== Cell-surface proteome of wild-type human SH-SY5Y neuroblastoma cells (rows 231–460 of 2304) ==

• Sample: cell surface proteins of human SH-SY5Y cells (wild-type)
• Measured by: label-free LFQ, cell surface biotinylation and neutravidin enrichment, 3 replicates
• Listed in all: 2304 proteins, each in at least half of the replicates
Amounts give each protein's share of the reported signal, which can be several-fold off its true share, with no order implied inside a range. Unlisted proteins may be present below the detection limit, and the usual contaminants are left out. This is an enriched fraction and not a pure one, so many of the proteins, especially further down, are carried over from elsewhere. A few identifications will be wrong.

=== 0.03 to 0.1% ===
• ABCC4 (ATP-binding cassette sub-family C member 4) [annotated in: basolateral cell membrane and apical cell membrane]
• ADAM10 (Disintegrin and metalloproteinase domain-containing protein 10) [annotated in: cell membrane and Golgi]
• ALDH18A1 (Delta-1-pyrroline-5-carboxylate synthase) [annotated in: mitochondrion]
• ALDH2 (Aldehyde dehydrogenase, mitochondrial) [annotated in: mitochondrion]
• APMAP (Adipocyte plasma membrane-associated protein) [annotated in: membrane]
• ARGLU1 (Arginine and glutamate-rich protein 1) [annotated in: nucleus and chromosome]
• ARL6IP5 (PRA1 family protein 3) [annotated in: endoplasmic reticulum and cell membrane]
• ATP2A2 (Sarcoplasmic/endoplasmic reticulum calcium ATPase 2) [annotated in: endoplasmic reticulum and sarcoplasmic reticulum membrane]
• ATP5F1B (ATP synthase F(1) complex subunit beta, mitochondrial) [annotated in: mitochondrion]
• ATP5MG (ATP synthase F(0) complex subunit g, mitochondrial) [annotated in: mitochondrion]
• BCAP31 (B-cell receptor-associated protein 31) [annotated in: endoplasmic reticulum]
• BTN2A1 (Butyrophilin subfamily 2 member A1) [annotated in: membrane]
• CCDC47 (PAT complex subunit CCDC47) [annotated in: endoplasmic reticulum and rough endoplasmic reticulum membrane]
• CCT3 (T-complex protein 1 subunit gamma) [annotated in: cytoplasm]
• CCT6A (T-complex protein 1 subunit zeta) [annotated in: cytoplasm]
• CCT8 (T-complex protein 1 subunit theta) [annotated in: cytoplasm and cytoskeleton]
• CD151 (CD151 antigen) [annotated in: cell membrane]
• CD46 (Membrane cofactor protein) [annotated in: cytoplasmic vesicle and secretory vesicle]
• CD58 (Lymphocyte function-associated antigen 3) [annotated in: cell membrane]
• CD99L2 (CD99 antigen-like protein 2) [annotated in: cell membrane and cell junction]
• CERS2 (Ceramide synthase 2) [annotated in: endoplasmic reticulum]
• CHID1 (Chitinase domain-containing protein 1) [annotated in: secreted and lysosome]
• CKAP4 (Cytoskeleton-associated protein 4) [annotated in: endoplasmic reticulum and cell membrane]
• CLN5 (Bis(monoacylglycero)phosphate synthase CLN5) [annotated in: lysosome and membrane]
• CNP (2',3'-cyclic-nucleotide 3'-phosphodiesterase) [annotated in: membrane and melanosome]
• COPA (Coatomer subunit alpha) [annotated in: cytoplasm and Golgi]
• COQ9 (Ubiquinone biosynthesis protein COQ9, mitochondrial) [annotated in: mitochondrion]
• COX6A1 (Cytochrome c oxidase subunit 6A1, mitochondrial) [annotated in: mitochondrion]
• CRTAP (Cartilage-associated protein) [annotated in: secreted and extracellular space]
• CS (Citrate synthase, mitochondrial) [annotated in: mitochondrion]
• DCHS1 (Protocadherin-16) [annotated in: cell membrane]
• DCX (Neuronal migration protein doublecortin) [annotated in: cytoplasm and cell projection]
• DDX21 (Nucleolar RNA helicase 2) [annotated in: nucleus and nucleolus]
• DDX3X/DDX3Y (ATP-dependent RNA helicase DDX3X) [annotated in: cell membrane and nucleus]
• DDX46 (Probable ATP-dependent RNA helicase DDX46) [annotated in: nucleus and cajal body]
• DDX5 (Probable ATP-dependent RNA helicase DDX5) [annotated in: nucleus and nucleolus]
• DHX15 (ATP-dependent RNA helicase DHX15) [annotated in: nucleus and nucleolus]
• DLK1 (Protein delta homolog 1) [annotated in: membrane and cytoplasm]
• DNAH10 (Dynein axonemal heavy chain 10) [annotated in: cytoplasm and cytoskeleton]
• DNAJB11 (DnaJ homolog subfamily B member 11) [annotated in: endoplasmic reticulum]
• EEF2 (Elongation factor 2) [annotated in: cytoplasm and nucleus]
• EFNB2 (Ephrin-B2) [annotated in: cell membrane and cell junction]
• EFNB3 (Ephrin-B3) [annotated in: membrane]
• EIF3L (Eukaryotic translation initiation factor 3 subunit L) [annotated in: cytoplasm]
• EIF4A1 (Eukaryotic initiation factor 4A-I) [annotated in: cytoplasm and perinuclear region]
• EMC1 (ER membrane protein complex subunit 1) [annotated in: endoplasmic reticulum]
• ERO1A (ERO1-like protein alpha) [annotated in: endoplasmic reticulum and Golgi]
• FBL (rRNA 2'-O-methyltransferase fibrillarin) [annotated in: nucleus and nucleolus]
• FKBP10 (Peptidyl-prolyl cis-trans isomerase FKBP10) [annotated in: endoplasmic reticulum]
• FLVCR1 (Choline/ethanolamine transporter FLVCR1) [annotated in: cell membrane and mitochondrion]
• FSCN1 (Fascin) [annotated in: cytoplasm and cytosol]
• FXYD6 (FXYD domain-containing ion transport regulator 6) [annotated in: cell membrane]
• FZD2 (Frizzled-2) [annotated in: membrane and cell membrane]
• GAR1 (H/ACA ribonucleoprotein complex subunit 1) [annotated in: nucleus and nucleolus]
• GBA1 (Lysosomal acid glucosylceramidase) [annotated in: lysosome]
• GFRA3 (GDNF family receptor alpha-3) [annotated in: cell membrane]
• GLB1 (Beta-galactosidase) [annotated in: lysosome and cytoplasm]
• GNAI2 (Guanine nucleotide-binding protein G(i) subunit alpha-2) [annotated in: cytoplasm and cytoskeleton]
• GNAO1 (Guanine nucleotide-binding protein G(o) subunit alpha) [annotated in: cell membrane and membrane]
• GNB2 (Guanine nucleotide-binding protein G(I)/G(S)/G(T) subunit beta-2) [annotated in: cytoplasm and perinuclear region]
• GOLIM4 (Golgi integral membrane protein 4) [annotated in: Golgi and endosome membrane]
• GPC2 (Glypican-2) [annotated in: cell membrane and secreted]
• GPC3 (Glypican-3) [annotated in: cell membrane]
• GPC6 (Glypican-6) [annotated in: cell membrane and secreted]
• GTF2I (General transcription factor II-I) [annotated in: cytoplasm and nucleus]
• H1-5 (Histone H1.5) [annotated in: nucleus and chromosome]
• HACD3 (Very-long-chain (3R)-3-hydroxyacyl-CoA dehydratase 3) [annotated in: endoplasmic reticulum]
• HADHA (Trifunctional enzyme subunit alpha, mitochondrial) [annotated in: mitochondrion]
• HADHB (Trifunctional enzyme subunit beta, mitochondrial) [annotated in: mitochondrion and endoplasmic reticulum]
• HNRNPA0 (Heterogeneous nuclear ribonucleoprotein A0) [annotated in: nucleus]
• HNRNPC/HNRNPCL4/HNRNPCL1/… (Heterogeneous nuclear ribonucleoproteins C1/C2) [annotated in: nucleus]
• HNRNPD (Heterogeneous nuclear ribonucleoprotein D0) [annotated in: nucleus and cytoplasm]
• HNRNPL (Heterogeneous nuclear ribonucleoprotein L) [annotated in: nucleus and nucleoplasm]
• HNRNPM (Heterogeneous nuclear ribonucleoprotein M) [annotated in: nucleus and nucleolus]
• HSD17B10 (3-hydroxyacyl-CoA dehydrogenase type-2) [annotated in: mitochondrion]
• HSPB1 (Heat shock protein beta-1) [annotated in: cytoplasm and nucleus]
• HSPE1 (10 kDa heat shock protein, mitochondrial) [annotated in: mitochondrion]
• IGF2R (Cation-independent mannose-6-phosphate receptor) [annotated in: Golgi and endosome membrane]
• IGLON5 (IgLON family member 5) [annotated in: secreted]
• IGSF3 (Immunoglobulin superfamily member 3) [annotated in: membrane]
• KHDRBS1 (KH domain-containing, RNA-binding, signal transduction-associated protein 1) [annotated in: nucleus and cytoplasm]
• LAMB1 (Laminin subunit beta-1) [annotated in: secreted and extracellular space]
• LAMC1 (Laminin subunit gamma-1) [annotated in: secreted and extracellular space]
• LMAN2 (Vesicular integral-membrane protein VIP36) [annotated in: endoplasmic reticulum and Golgi]
• LMNA (Prelamin-A/C) [annotated in: nucleus and nucleoplasm]
• LMNB1 (Lamin-B1) [annotated in: nucleus]
• LMNB2 (Lamin-B2) [annotated in: nucleus]
• LRRC4B (Leucine-rich repeat-containing protein 4B) [annotated in: membrane and presynaptic cell membrane]
• LUC7L2 (Putative RNA-binding protein Luc7-like 2) [annotated in: nucleus and nucleoplasm]
• LUC7L3 (Luc7-like protein 3) [annotated in: nucleus]
• MARCKSL1 (MARCKS-related protein) [annotated in: cytoplasm and cytoskeleton]
• MATR3 (Matrin-3) [annotated in: nucleus]
• MELTF (Melanotransferrin) [annotated in: cell membrane]
• MMTAG2 (Multiple myeloma tumor-associated protein 2)
• MTCH2 (Mitochondrial carrier homolog 2) [annotated in: mitochondrion]
• MYO1B (Unconventional myosin-Ib)
• NCSTN (Nicastrin) [annotated in: membrane and cytoplasmic vesicle membrane]
• NDUFA12 (NADH dehydrogenase [ubiquinone] 1 alpha subcomplex subunit 12) [annotated in: mitochondrion]
• NDUFA4 (Cytochrome c oxidase subunit NDUFA4) [annotated in: mitochondrion]
• NDUFA6 (NADH dehydrogenase [ubiquinone] 1 alpha subcomplex subunit 6) [annotated in: mitochondrion]
• NDUFA9 (NADH dehydrogenase [ubiquinone] 1 alpha subcomplex subunit 9, mitochondrial) [annotated in: mitochondrion]
• NDUFB11 (NADH dehydrogenase [ubiquinone] 1 beta subcomplex subunit 11, mitochondrial) [annotated in: mitochondrion]
• NDUFB5 (NADH dehydrogenase [ubiquinone] 1 beta subcomplex subunit 5, mitochondrial) [annotated in: mitochondrion]
• NDUFB7 (NADH dehydrogenase [ubiquinone] 1 beta subcomplex subunit 7) [annotated in: mitochondrion]
• NDUFB9 (NADH dehydrogenase [ubiquinone] 1 beta subcomplex subunit 9) [annotated in: mitochondrion]
• NDUFS2 (NADH dehydrogenase [ubiquinone] iron-sulfur protein 2, mitochondrial) [annotated in: mitochondrion]
• NDUFS7 (NADH dehydrogenase [ubiquinone] iron-sulfur protein 7, mitochondrial) [annotated in: mitochondrion]
• NDUFS8 (NADH dehydrogenase [ubiquinone] iron-sulfur protein 8, mitochondrial) [annotated in: mitochondrion]
• NDUFV2 (NADH dehydrogenase [ubiquinone] flavoprotein 2, mitochondrial) [annotated in: mitochondrion]
• NECTIN1 (Nectin-1) [annotated in: cell membrane and cell junction]
• NECTIN2 (Nectin-2) [annotated in: cell membrane]
• NEGR1 (Neuronal growth regulator 1) [annotated in: cell membrane]
• NNT (NAD(P) transhydrogenase, mitochondrial) [annotated in: mitochondrion]
• NT5E (5'-nucleotidase) [annotated in: cell membrane]
• NUMA1 (Nuclear mitotic apparatus protein 1) [annotated in: nucleus and nucleoplasm]
• NUP210 (Nuclear pore membrane glycoprotein 210) [annotated in: nucleus and nuclear pore complex]
• OAT (Ornithine aminotransferase, mitochondrial) [annotated in: mitochondrion]
• P4HB (Protein disulfide-isomerase) [annotated in: endoplasmic reticulum and melanosome]
• PANX1 (Pannexin-1) [annotated in: cell membrane and endoplasmic reticulum]
• PCBP1 (Poly(rC)-binding protein 1) [annotated in: nucleus and cytoplasm]
• PCBP2 (Poly(rC)-binding protein 2) [annotated in: nucleus and cytoplasm]
• PCDHGC3 (Protocadherin gamma-C3) [annotated in: cell membrane]
• PDGFRB (Platelet-derived growth factor receptor beta) [annotated in: cell membrane and cytoplasmic vesicle]
• PDIA4 (Protein disulfide-isomerase A4) [annotated in: endoplasmic reticulum and melanosome]
• PDIA6 (Protein disulfide-isomerase A6) [annotated in: endoplasmic reticulum and cell membrane]
• PHB1 (Prohibitin 1) [annotated in: mitochondrion and nucleus]
• PIGK (GPI-anchor transamidase) [annotated in: endoplasmic reticulum]
• PLD3 (5'-3' exonuclease PLD3) [annotated in: endoplasmic reticulum and lysosome]
• PLEC (Plectin) [annotated in: cytoplasm and cytoskeleton]
• PNN (Pinin) [annotated in: nucleus and cell junction]
• PODXL (Podocalyxin) [annotated in: apical cell membrane and cell projection]
• PPIA (Peptidyl-prolyl cis-trans isomerase A) [annotated in: cytoplasm and secreted]
• PPIB (Peptidyl-prolyl cis-trans isomerase B) [annotated in: virion and endoplasmic reticulum]
• PRDX1 (Peroxiredoxin-1) [annotated in: cytoplasm and melanosome]
• PRKCSH (Glucosidase 2 subunit beta) [annotated in: endoplasmic reticulum]
• PRPF40A (Pre-mRNA-processing factor 40 homolog A) [annotated in: nucleus]
• PRRT4 (Proline-rich transmembrane protein 4) [annotated in: membrane]
• PSAP (Prosaposin) [annotated in: lysosome and secreted]
• PTBP1 (Polypyrimidine tract-binding protein 1) [annotated in: nucleus]
• PUF60 (Poly(U)-binding-splicing factor PUF60) [annotated in: nucleus]
• PXDN (Peroxidasin homolog) [annotated in: secreted and extracellular space]
• QSOX2 (Sulfhydryl oxidase 2) [annotated in: membrane and secreted]
• RAB1A (Ras-related protein Rab-1A) [annotated in: Golgi and endoplasmic reticulum]
• RAB35 (Ras-related protein Rab-35) [annotated in: cell membrane and membrane]
• RAC1 (Ras-related C3 botulinum toxin substrate 1) [annotated in: cell membrane and melanosome]
• RACK1 (Small ribosomal subunit protein RACK1) [annotated in: cell membrane and cytoplasm]
• RBM39 (RNA-binding protein 39) [annotated in: nucleus]
• RECK (Reversion-inducing cysteine-rich protein with Kazal motifs) [annotated in: cell membrane]
• RER1 (Protein RER1) [annotated in: Golgi]
• RFTN1 (Raftlin) [annotated in: cell membrane and cytoplasm]
• ROR1 (Inactive tyrosine-protein kinase transmembrane receptor ROR1) [annotated in: membrane and cell projection]
• RPL12 (Large ribosomal subunit protein uL11) [annotated in: cytoplasm]
• RPL13A (Large ribosomal subunit protein uL13) [annotated in: cytoplasm]
• RPL14 (Large ribosomal subunit protein eL14) [annotated in: cytoplasm]
• RPL19 (Large ribosomal subunit protein eL19) [annotated in: cytoplasm]
• RPL21 (Large ribosomal subunit protein eL21) [annotated in: cytoplasm and cytosol]
• RPL23A (Large ribosomal subunit protein uL23) [annotated in: cytoplasm and nucleus]
• RPL24 (Large ribosomal subunit protein eL24) [annotated in: cytoplasm]
• RPL31 (Large ribosomal subunit protein eL31) [annotated in: cytoplasm]
• RPL35A (Large ribosomal subunit protein eL33) [annotated in: cytoplasm]
• RPL5 (Large ribosomal subunit protein uL18) [annotated in: cytoplasm and nucleus]
• RPL8 (Large ribosomal subunit protein uL2) [annotated in: cytoplasm]
• RPL9 (Large ribosomal subunit protein uL6) [annotated in: cytoplasm]
• RPLP0/RPLP0P6 (Large ribosomal subunit protein uL10) [annotated in: nucleus and cytoplasm]
• RPS15A (Small ribosomal subunit protein uS8) [annotated in: cytoplasm and nucleus]
• RPS16 (Small ribosomal subunit protein uS9) [annotated in: cytoplasm and nucleus]
• RPS20 (Small ribosomal subunit protein uS10) [annotated in: cytoplasm]
• RPS26/RPS26P11 (Small ribosomal subunit protein eS26) [annotated in: cytoplasm and cytosol]
• RPS7 (Small ribosomal subunit protein eS7) [annotated in: cytoplasm and cytoskeleton]
• SCARF2 (Scavenger receptor class F member 2) [annotated in: membrane]
• SCP2 (Sterol carrier protein 2) [annotated in: peroxisome and cytoplasm]
• SDF4 (45 kDa calcium-binding protein) [annotated in: Golgi and cytoplasm]
• SDHA (Succinate dehydrogenase [ubiquinone] flavoprotein subunit, mitochondrial) [annotated in: mitochondrion]
• SERBP1 (SERPINE1 mRNA-binding protein 1) [annotated in: cytoplasm and nucleus]
• SFXN1 (Sideroflexin-1) [annotated in: mitochondrion]
• SLC12A2 (Solute carrier family 12 member 2) [annotated in: basolateral cell membrane]
• SLC16A1 (Monocarboxylate transporter 1) [annotated in: cell membrane and basolateral cell membrane]
• SLC1A4 (Neutral amino acid transporter A) [annotated in: membrane and melanosome]
• SLC25A1 (Tricarboxylate transport protein, mitochondrial) [annotated in: mitochondrion]
• SLC25A11 (Mitochondrial 2-oxoglutarate/malate carrier protein) [annotated in: mitochondrion]
• SLC25A13 (Electrogenic aspartate/glutamate antiporter SLC25A13, mitochondrial) [annotated in: mitochondrion]
• SLC30A1 (Proton-coupled zinc antiporter SLC30A1) [annotated in: cell membrane and basolateral cell membrane]
• SLC31A1 (High affinity copper uptake protein 1) [annotated in: cell membrane and early endosome membrane]
• SLC39A14 (Metal cation symporter ZIP14) [annotated in: cell membrane and apical cell membrane]
• SLC5A6 (Sodium-dependent multivitamin transporter) [annotated in: cell membrane and apical cell membrane]
• SLC6A6 (Sodium- and chloride-dependent taurine transporter) [annotated in: cell membrane]
• SLC7A6 (Y+L amino acid transporter 2) [annotated in: cell membrane]
• SLITRK6 (SLIT and NTRK-like protein 6) [annotated in: cell membrane]
• SMARCA5 (SWI/SNF-related matrix-associated actin-dependent regulator of chromatin subfamily A member 5) [annotated in: nucleus and chromosome]
• SNRPA (U1 small nuclear ribonucleoprotein A) [annotated in: nucleus]
• SNRPE (Small nuclear ribonucleoprotein E) [annotated in: cytoplasm and cytosol]
• SNRPF (Small nuclear ribonucleoprotein F) [annotated in: cytoplasm and cytosol]
• SRRM2 (Serine/arginine repetitive matrix protein 2) [annotated in: nucleus]
• SRSF1 (Serine/arginine-rich splicing factor 1) [annotated in: cytoplasm and nucleus]
• SRSF11 (Serine/arginine-rich splicing factor 11) [annotated in: nucleus]
• SRSF3 (Serine/arginine-rich splicing factor 3) [annotated in: nucleus and cytoplasm]
• SRSF6 (Serine/arginine-rich splicing factor 6) [annotated in: nucleus]
• STT3B (Dolichyl-diphosphooligosaccharide--protein glycosyltransferase subunit STT3B) [annotated in: endoplasmic reticulum]
• SV2A (Synaptic vesicle glycoprotein 2A) [annotated in: presynapse and cytoplasmic vesicle]
• SYNCRIP (Heterogeneous nuclear ribonucleoprotein Q) [annotated in: cytoplasm and microsome]
• SYPL1 (Synaptophysin-like protein 1) [annotated in: cytoplasmic vesicle membrane and melanosome]
• TCP1 (T-complex protein 1 subunit alpha) [annotated in: cytoplasm and cytosol]
• TENM3 (Teneurin-3) [annotated in: cell membrane and cell projection]
• TFAM (Transcription factor A, mitochondrial) [annotated in: mitochondrion]
• TGOLN2 (Trans-Golgi network integral membrane protein 2) [annotated in: cell membrane and Golgi]
• THRAP3 (Thyroid hormone receptor-associated protein 3) [annotated in: nucleus and nucleoplasm]
• THSD7A (Thrombospondin type-1 domain-containing protein 7A) [annotated in: cell membrane and cell projection]
• TM9SF3 (Transmembrane 9 superfamily member 3) [annotated in: membrane]
• TMED4 (Transmembrane emp24 domain-containing protein 4) [annotated in: endoplasmic reticulum]
• TMED7 (Transmembrane emp24 domain-containing protein 7) [annotated in: endoplasmic reticulum and Golgi]
• TMED9 (Transmembrane emp24 domain-containing protein 9) [annotated in: endoplasmic reticulum and Golgi]
• TMEM237 (Transmembrane protein 237) [annotated in: membrane and cell projection]
• TMEM30A (Cell cycle control protein 50A) [annotated in: membrane and cell membrane]
• TMEM33 (Transmembrane protein 33) [annotated in: endoplasmic reticulum and melanosome]
• TMEM63B (Mechanosensitive cation channel TMEM63B) [annotated in: cell membrane and endoplasmic reticulum]
• TMPO (Lamina-associated polypeptide 2, isoforms beta/gamma) [annotated in: nucleus and cytoplasm]
• TPBG (Trophoblast glycoprotein) [annotated in: cell membrane]
• TPR (Nucleoprotein TPR) [annotated in: nucleus and nuclear pore complex]
• TRIM4 (E3 ubiquitin-protein ligase TRIM4) [annotated in: cytoplasm]
• TRMT10C (tRNA methyltransferase 10 homolog C) [annotated in: mitochondrion]
• TSPAN18 (Tetraspanin-18) [annotated in: membrane]
• TSPAN6 (Tetraspanin-6) [annotated in: membrane]
• TUBA1A/TUBA3D/TUBA3C/… (Tubulin alpha-1A chain) [annotated in: cytoplasm and cytoskeleton]
• TUBB3 (Tubulin beta-3 chain) [annotated in: cytoplasm and cytoskeleton]
• TUBB8 (Tubulin beta-8 chain) [annotated in: cytoplasm and cytoskeleton]
• U2AF1 (Splicing factor U2AF 35 kDa subunit) [annotated in: nucleus]
• U2AF2 (Splicing factor U2AF 65 kDa subunit) [annotated in: nucleus]
• UQCRC1 (Cytochrome b-c1 complex subunit 1, mitochondrial) [annotated in: mitochondrion]
• VDAC3 (Non-selective voltage-gated ion channel VDAC3) [annotated in: mitochondrion and membrane]
• YWHAG (14-3-3 protein gamma) [annotated in: cytoplasm and cytosol]